Title: trap-4, Translocon-associated protein subunit delta, Caenorhabditis elegans [Q9U238]

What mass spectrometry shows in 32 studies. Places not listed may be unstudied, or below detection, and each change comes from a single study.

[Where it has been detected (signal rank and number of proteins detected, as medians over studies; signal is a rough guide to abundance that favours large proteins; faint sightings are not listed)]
* larva | no. 200 of 3300 (1 study)
* intestine | no. 180 of 2100 (1 study)
* adult worm | no. 180 of 2100 (1 study)
* whole body | no. 390 of 4900 (6 studies, 190 to 500)
* dauer larva | no. 370 of 3100 (1 study)
* L4 larva | no. 270 of 1700 (1 study)
* whole organism | no. 550 of 4100 (6 studies, 160 to 780)
* germline | no. 240 of 720 (1 study)
* whole animal | no. 650 of 4700 (4 studies, 510 to 810)
* young adult | no. 560 of 3000 (4 studies, 340 to 2600)
* whole worm | no. 420 of 1400 (1 study)
* gonad | no. 640 of 2500 (1 study)
* embryo | no. 580 of 1900 (1 study)

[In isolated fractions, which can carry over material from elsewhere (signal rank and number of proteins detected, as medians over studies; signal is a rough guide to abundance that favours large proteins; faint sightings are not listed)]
* whole animal, polysomes | no. 160 of 2900 (1 study)
* whole animal, insoluble fraction | no. 270 of 3900 (1 study)
* whole-animal lysate, insoluble fraction | no. 710 of 2700 (1 study)
* whole-animal lysate, soluble fraction | no. 940 of 4000 (1 study)

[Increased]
* whole daf-2(e1370) mutant Caenorhabditis elegans larvae | L3 larvae (exiting dauer) vs dauer larvae | 2.1x (n=3)
* insoluble fraction of lysate from non-synchronized hsp-17 deletion Caenorhabditis elegans heated at 37 °C | added Sip1 vs no added chaperone | 2x (n=4)

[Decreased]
* single whole adult Caenorhabditis elegans worms | adult day 10 vs adult day 1 | 2.2x (n=10)
* single whole adult Caenorhabditis elegans worms | adult day 10 vs adult day 5 | 1.9x (n=10)
* whole L1 larvae of Caenorhabditis elegans (wild type N2) | UV-B (60 mJ/cm2, 6 h) vs mock treatment | 1.6x (n=5)
* whole L1 larvae of Caenorhabditis elegans lin-52(n771) mutants | UV-B (60 mJ/cm2, 6 h) vs mock treatment | 1.6x (n=5)
* insoluble protein aggregates from Caenorhabditis elegans | day 6 vs day 0, wild type | 1.8x (n=3)
* whole adult C. elegans worms | day 5 vs day 1 of adulthood, wild type | 1.5x (n=4)
* whole adult Caenorhabditis elegans worms fed E. coli HT115 | adult day 12 vs adult day 2, both control RNAi | 1.9x (n=5)

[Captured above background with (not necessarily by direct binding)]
* immunoprecipitates from wild-type Caenorhabditis elegans at day 5 of adulthood | anti-Lys48-linked polyubiquitin IP vs anti-FLAG control IP | 5x (n=3)
* anti-GFP pull-downs from adult Caenorhabditis elegans | ATG-18::GFP pull-down in wild-type vs N2 without GFP | quantified only in ATG-18 wild-type (n=3)
* streptavidin pull-downs from whole-worm lysates of Caenorhabditis elegans | SUTU-7::TurboID pull-down vs rab-3 promoter TurboID control pull-down | 13x (n=3)

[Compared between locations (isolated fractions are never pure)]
* Caenorhabditis elegans | gonad vs intestine, single-worm tissue | 6.8x lower (n=6)
* Caenorhabditis elegans | gonad vs intestine, tissue pooled from five worms | 11x lower (n=4)
* Caenorhabditis elegans | gonad vs intestine | 9.7x lower (n=3)